OTU domain-containing protein 7B (Otud7b), Mus musculus

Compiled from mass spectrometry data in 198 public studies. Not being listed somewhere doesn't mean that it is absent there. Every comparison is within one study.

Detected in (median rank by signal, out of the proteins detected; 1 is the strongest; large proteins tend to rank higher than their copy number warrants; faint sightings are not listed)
pancreatic cancer cells; no. 820 of 7100 (1 study)
immortalized macrophages; no. 950 of 4900 (1 study)
ML-1 cells; no. 1500 of 7000 (1 study)
calvarial osteoblasts; no. 1400 of 4800 (1 study)
thalamus; no. 2400 of 8800 (1 study)
intestinal epithelial cells; no. 2200 of 7300 (1 study)
B cells; no. 2200 of 7000 (2 studies, 910 to 3500)
glomeruli; no. 2700 of 9700 (1 study)
sciatic nerve; no. 2200 of 6400 (5 studies, 1300 to 3000)
peripheral nerve; no. 1500 of 2900 (1 study)
hepatoma cells; no. 2600 of 8600 (1 study)
retina; no. 2200 of 5900 (6 studies, 1000 to 3400)
embryo head; no. 2500 of 7400 (1 study)
iKras PDAC cells; no. 2100 of 5100 (1 study)
forebrain; no. 2700 of 7600 (1 study)
lung; no. 2500 of 6300 (13 studies, middle half 2200 to 3000)
mIMCD-3 cells; no. 2300 of 5100 (2 studies, 2000 to 2500)
colon epithelial cells; no. 2500 of 6200 (2 studies, 2000 to 3000)
CGR8 cells; no. 2500 of 6000 (1 study)
immortalized bone marrow-derived macrophages; no. 2400 of 5700 (2 studies, 980 to 3900)
heart; no. 2300 of 4500 (4 studies, 1400 to 2600)
podocytes; no. 2500 of 5500 (2 studies, 2000 to 3100)
T cells; no. 3000 of 7400 (1 study)
Th2 cells; no. 2900 of 7200 (2 studies, 2500 to 3400)
spinal cord; no. 2000 of 3300 (3 studies, 1900 to 2900)
E0771 cells; no. 2700 of 6000 (1 study)
NIH-3T3 cells; no. 2800 of 6200 (2 studies, 2200 to 3400)
B16 cells; no. 2700 of 5600 (1 study)
tenocytes; no. 2900 of 6200 (1 study)
lung adenocarcinoma cells; no. 2800 of 5500 (1 study)
embryonic fibroblasts; no. 3100 of 6800 (14 studies, middle half 2300 to 3600)
brain; no. 3100 of 6600 (15 studies, middle half 2400 to 3600)
small cell lung cancer cells; no. 2900 of 5700 (1 study)
soleus muscle; no. 2800 of 5100 (2 studies, 2700 to 2800)
KPK cells; no. 2300 of 3700 (1 study)
activated B cells; no. 3400 of 7800 (2 studies, 3400 to 3500)
neural retina; no. 3200 of 6200 (2 studies, 2700 to 3700)
skeletal muscle; no. 2500 of 3700 (3 studies, 1900 to 5000)
glomerulus; no. 3500 of 7400 (2 studies, 2800 to 4300)
glomerular endothelial cells; no. 2600 of 4000 (1 study)
liver sinusoidal endothelial cells; no. 3400 of 6500 (1 study)
lung fibroblasts; no. 3500 of 7100 (1 study)
activated CD4+ T cells; no. 3000 of 4800 (1 study)
cortex; no. 3500 of 6700 (1 study)
lymph node T cells; no. 3600 of 7000 (1 study)
CD8+ T cells; no. 3800 of 7700 (4 studies, 2500 to 4300)
striatum; no. 3500 of 6500 (5 studies, 2900 to 3800)
brain endothelial cells; no. 3800 of 7200 (1 study)
Hepa 1-6 cells; no. 3500 of 6100 (2 studies, 2600 to 4500)
hippocampus; no. 3700 of 6700 (9 studies, middle half 3200 to 4100)
cancer-associated fibroblasts; no. 3400 of 5500 (1 study)
pericytes; no. 3300 of 5000 (1 study)
MutuDC cells; no. 3700 of 6400 (1 study)
mini-oocytes; no. 3600 of 6000 (1 study)
MH22a cells; no. 3700 of 6300 (1 study)
corpus callosum; no. 3300 of 5100 (2 studies, 3000 to 3700)
mast cells; no. 3800 of 6600 (1 study)
kidney glomerulus; no. 4400 of 8800 (1 study)
cerebellum; no. 3800 of 6300 (4 studies, 2000 to 4800)
C2C12 cells; no. 4000 of 7200 (1 study)
BV-2 cells; no. 3700 of 6200 (3 studies, 2200 to 4300)
astrocytes; no. 3800 of 6200 (1 study)
nucleus accumbens; no. 3500 of 5400 (1 study)
kidney; no. 4000 of 6800 (5 studies, 3400 to 5200)
brown adipose tissue; no. 4100 of 7000 (2 studies, 3400 to 4800)
activated splenocytes; no. 3500 of 5000 (1 study)
embryonic stem cells; no. 4100 of 7200 (6 studies, 3700 to 5300)
liver; no. 4000 of 6600 (9 studies, middle half 3400 to 4500)
spleen B cells; no. 3800 of 5900 (2 studies, 3700 to 3800)
CD4+ T cells; no. 4200 of 7200 (4 studies, 3400 to 5000)
LM3 cells; no. 3800 of 5800 (1 study)
diaphragm; no. 3900 of 6100 (1 study)
fibroblasts; no. 4500 of 7900 (1 study)
spleen; no. 4700 of 8300 (3 studies, 3200 to 5300)
BMA3.1A7 cells; no. 3800 of 5500 (1 study)
somites; no. 4500 of 7500 (1 study)
visceral adipose tissue; no. 4900 of 8700 (1 study)
subcutaneous adipose tissue; no. 5000 of 8700 (1 study)
B16-F10 cells; no. 4600 of 7400 (1 study)
testis; no. 5000 of 8600 (3 studies, 4600 to 5700)
anterior presomitic mesoderm; no. 4700 of 7500 (1 study)
round spermatids; no. 4600 of 7000 (1 study)
hypothalamus; no. 4500 of 6700 (2 studies, 4100 to 4800)
posterior presomitic mesoderm; no. 4700 of 7400 (1 study)
muscle stem cells; no. 4600 of 6900 (1 study)
blood progenitor cells; no. 5100 of 8300 (1 study)
spermatogonia; no. 4800 of 7300 (1 study)
dorsal root ganglion; no. 5000 of 7900 (3 studies, 2400 to 5400)
bone marrow-derived macrophages; no. 5100 of 8000 (2 studies, 4800 to 5300)
cerebral cortex; no. 4900 of 7200 (3 studies, 4400 to 5500)
ovary; no. 5200 of 7900 (1 study)
thoracic aorta; no. 5200 of 7900 (1 study)
IMG microglial cells; no. 5300 of 8100 (1 study)
colon; no. 5500 of 8200 (4 studies, 3400 to 6800)

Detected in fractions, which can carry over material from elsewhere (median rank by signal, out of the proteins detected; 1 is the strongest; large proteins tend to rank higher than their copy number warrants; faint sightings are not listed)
lung, nuclear extract; no. 1200 of 7400 (1 study)
lung, extracellular vesicles; no. 870 of 3600 (1 study)

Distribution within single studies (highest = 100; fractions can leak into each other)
podocytes 100, glomerular endothelial cells 54, mesangial cells 33
lung 100, brain 79, kidney 45, skeletal muscle 44, down to stomach 24
sciatic nerve 100, dorsal spinal cord 62, dorsal root ganglion 21, paw skin 12

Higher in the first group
brain of C57BL/6J mice | 4 weeks vs 1 week of age | 1.9-fold (n=9)
primary CD4+ T cells from mice transduced with an empty vector | CD3/CD28 activation for 48 h vs non-stimulated, empty vector | 1.6-fold (n=4)
CD8+ T cells from wild-type mice | CD3/CD28 stimulation for 48 h vs not stimulated, Foxk1 knockout | 2.4-fold (n=4)
mouse embryonic stem cells (E14TG2a) differentiated towards epiblast-like cells | 48 h of epiblast-like cell induction vs untreated | 1.7-fold (n=4)
mouse embryonic stem cells (E14TG2a) differentiated towards epiblast-like cells | 72 h of epiblast-like cell induction vs untreated | 1.5-fold (n=4)
cytoplasmic fraction of livers from 3-month-old C57BL/6 mice | hepatocyte-specific Atg7 knockout vs control | 2.8-fold
mouse mammary tumour cells with a conditional p38a (Mapk14) allele, SILAC-labelled cultures | p38a deletion (4-hydroxytamoxifen) vs ethanol vehicle | 2.8-fold (n=7)
mouse embryonic fibroblast (MEF) cells | osmotic stress (sucrose 450 mosm/L, 24 h) vs control medium, both Bpgm knockdown | 2.3-fold (n=5)
sorted blood reticulocytes of mice | Ypel5 conditional knockout vs wild type | 1.6-fold (n=3)
sorted male germ cells from mouse testis | round spermatids vs late diplotene spermatocytes | 1.5-fold (n=3)

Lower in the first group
splenic CD23+ B cells from mice, purified and stimulated in vitro | TLR9 ligand added vs none, in wild-type B cells stimulated with anti-IgM and anti-CD40 | 1.6-fold (n=4)
splenic CD23+ B cells from mice, purified and stimulated in vitro | TLR9 ligand added vs none, in Rock1 knockout B cells stimulated with anti-IgM and anti-CD40 | 1.6-fold (n=4)
EpCAM+ colonic epithelial cells sorted from distal colon of C57BL/6 mice | wild-type C. rodentium-attached cells (6 dpi) vs uninfected | 1.8-fold (n=3)
EpCAM+ colonic epithelial cells sorted from distal colon of C57BL/6 mice | CRM12 C. rodentium-attached cells (6 dpi) vs uninfected | 1.9-fold (n=3)
cultured mouse cells with mutant ZNG1 vs cultured mouse cells with wild-type ZNG1 | ZNG1 mutant vs wild type, both with Beng50 | 3.2-fold (n=4)
mouse embryonic fibroblasts and early iPSC colonies during reprogramming with Yamanaka factors | CYLD-deficient vs wild-type, day 3 of reprogramming | 1.9-fold (n=3)
mouse embryonic fibroblasts and early iPSC colonies during reprogramming with Yamanaka factors | CYLD-deficient vs wild-type, day 4 of reprogramming | 2-fold (n=3)
immortalized mouse macrophages (wild type) | LPS (6 h) vs untreated | 2.3-fold (n=3)
immortalized mouse macrophages (wild type) | LPS (24 h) vs untreated | 1.8-fold (n=3)
immortalized mouse macrophages with CRISPR MARCKS knockout | LPS (6 h) vs untreated, in MARCKS knockout cells | 2.2-fold (n=3)
immortalized mouse macrophages with CRISPR MARCKS knockout | LPS (24 h) vs untreated, in MARCKS knockout cells | 2.1-fold (n=3)
cultured mouse keratinocytes co-cultured with dermal fibroblasts | Foxn1 overexpression vs GFP control, both in normoxia | 1.5-fold
sorted male germ cells from mouse testis | early pachytene vs zygotene spermatocytes | 2.1-fold (n=3)

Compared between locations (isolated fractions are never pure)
Mus musculus | dorsal spinal cord vs dorsal root ganglia | 3-fold higher (n=6)
Mus musculus nuclear extract | lung vs liver, ZT7 | 5.7-fold higher (n=3)
Mus musculus nuclear extract | lung vs liver, ZT10 | 5.2-fold higher (n=3)
Mus musculus | podocytes vs endothelial cells | 1.7-fold higher (n=5)

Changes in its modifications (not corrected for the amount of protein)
S100 phosphorylation (B2RUR8): mouse NIH3T3 cell clones stably expressing human Erk1 | BVD-523 vs no inhibitor, Erk1 R84S, day 3 | 6.3-fold lower (n=3)
S449 phosphorylation (B2RUR8): mouse mammary tumour cells with a conditional p38a (Mapk14) allele, SILAC-labelled cultures, phosphopeptide-enriched | p38a deletion (4-hydroxytamoxifen) vs ethanol vehicle | 1.5-fold higher (n=7)
S464 phosphorylation (B2RUR8): quiescent primary lung fibroblasts from mice, grown to confluence in culture | 450 mOsm/l medium vs 350 mOsm/l control, both at 37 °C | 1.4-fold higher (n=2)
S467 phosphorylation (B2RUR8): mouse Ba/F3 pro-B cells expressing JAK2 V617F | MEK inhibitor vs DMSO | quantified only in MEK inhibitor (n=4)
S467 phosphorylation (B2RUR8): hearts of 15-week-old male FVB mice | ErbB2 knock-in with ERRα knockout vs wild type | quantified only in Wild type (n=5)
S471 phosphorylation (B2RUR8): mouse Ba/F3 pro-B cells expressing JAK2 | JAK2 V617F vs wild-type JAK2, both untreated | 4.3-fold higher (n=4)
S471 phosphorylation (B2RUR8): quiescent primary lung fibroblasts from mice, grown to confluence in culture | 450 mOsm/l medium vs 350 mOsm/l control, both at 37 °C | 1.6-fold higher (n=2)
S53 phosphorylation (B2RUR8): mouse Ba/F3 pro-B cells expressing JAK2 V617F | MEK inhibitor vs DMSO | quantified only in DMSO (n=4)
S680 phosphorylation (B2RUR8): mouse 3T3-L1 adipocytes differentiated in culture | insulin (100 nM, 10 min) vs no insulin, in control cells | 3.6-fold higher (n=6)
S680 phosphorylation (B2RUR8): mouse 3T3-L1 adipocytes differentiated in culture | insulin (100 nM, 10 min) vs no insulin, in MPQ-treated cells | 5.1-fold higher (n=4)
S680 phosphorylation (B2RUR8): mouse 3T3-L1 adipocytes differentiated in culture | chronic insulin vs untreated, both insulin-stimulated | 3.7-fold lower (n=4)
S680 phosphorylation (B2RUR8): mouse 3T3-L1 adipocytes differentiated in culture | antimycin A vs untreated, both insulin-stimulated | 3.3-fold lower (n=4)
S680 phosphorylation (B2RUR8): mouse mammary tumour cells with a conditional p38a (Mapk14) allele, SILAC-labelled cultures, phosphopeptide-enriched | p38a deletion (4-hydroxytamoxifen) vs ethanol vehicle | 1.9-fold higher (n=7)
T698 phosphorylation (B2RUR8): mouse NMuMG mammary epithelial cells stably expressing the indicated construct | Fgfr2 lacking exon 18 overexpression vs GFP | 1.8-fold higher (n=4)
T730 phosphorylation (B2RUR8): mouse NMuMG mammary epithelial cells stably expressing the indicated construct | Fgfr2 lacking exon 18 overexpression vs GFP | 2-fold higher (n=4)
T730 phosphorylation (B2RUR8): mouse NMuMG mammary epithelial cells stably expressing the indicated construct | Fgfr2 lacking exon 18 vs full-length Fgfr2 | 1.9-fold higher (n=4)
Y610 phosphotyrosine (B2RUR8): mouse NMuMG mammary epithelial cells stably expressing the indicated construct | Fgfr2 lacking exon 18 vs full-length Fgfr2 | 2.7-fold higher (n=3)
Y776 phosphotyrosine (B2RUR8): mouse NMuMG mammary epithelial cells stably expressing the indicated construct | Fgfr2 lacking exon 18 vs full-length Fgfr2 | 2.2-fold higher (n=3)